**EXO5 (Exonuclease V, mitochondrial) in Saccharomyces cerevisiae [P38289]**

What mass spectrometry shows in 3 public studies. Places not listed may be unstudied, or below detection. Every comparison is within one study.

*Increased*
Saccharomyces cerevisiae BY4741 rrp6 deletion cells vs Saccharomyces cerevisiae BY4741 wild-type cells | rrp6 deletion vs wild type, both naive | 2.5× (n=4)

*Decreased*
mitochondria isolated from Saccharomyces cerevisiae YPH499 cells | 37 °C vs 23 °C in wild type | 1.8× (n=4)

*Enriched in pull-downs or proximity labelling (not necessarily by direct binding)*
anti-FLAG pull-downs from Saccharomyces cerevisiae cells | FLAG-tagged Jlp2 pull-down vs HA-tagged Jlp2 control | quantified only in Jlp2-FLAG (n=4)